High mobility group protein B1 (HMGB1), Macaca fascicularis

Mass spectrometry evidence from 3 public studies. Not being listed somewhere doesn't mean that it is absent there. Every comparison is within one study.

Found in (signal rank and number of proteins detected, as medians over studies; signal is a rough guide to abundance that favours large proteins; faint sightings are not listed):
cerebral cortex  rank 380 of 5300 (1 study)
spinal cord  rank 430 of 5200 (1 study)
liver  rank 1600 of 4300 (1 study)

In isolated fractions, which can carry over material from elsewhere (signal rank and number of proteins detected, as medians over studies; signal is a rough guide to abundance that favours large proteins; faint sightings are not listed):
cerebral cortex, synaptosomes  rank 1900 of 7900 (1 study)